# GALNT12, Polypeptide N-acetylgalactosaminyltransferase in Sus scrofa

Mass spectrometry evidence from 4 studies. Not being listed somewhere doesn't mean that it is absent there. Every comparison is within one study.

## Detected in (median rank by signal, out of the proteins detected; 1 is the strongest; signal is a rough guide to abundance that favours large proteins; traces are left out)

- distal colon	no. 1600 of 3200 (1 study)
- cecum	no. 1700 of 3500 (1 study)
- anterior pituitary cells	no. 2700 of 6400 (1 study)
- pancreatic ductal organoids	no. 3200 of 8300 (1 study)
- proximal colon	no. 2300 of 3500 (1 study)

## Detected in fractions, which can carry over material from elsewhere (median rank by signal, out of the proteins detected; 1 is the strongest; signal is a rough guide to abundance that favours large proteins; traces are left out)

- gastric parietal cells, stimulation-associated vesicles	no. 260 of 2400 (1 study)

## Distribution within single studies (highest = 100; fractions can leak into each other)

- proximal colon 100, distal colon 90, jejunum 53

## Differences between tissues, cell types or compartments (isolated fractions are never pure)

- jejunum vs proximal colon, in gastrointestinal mucus of adult pig: 1.6x lower (n=3)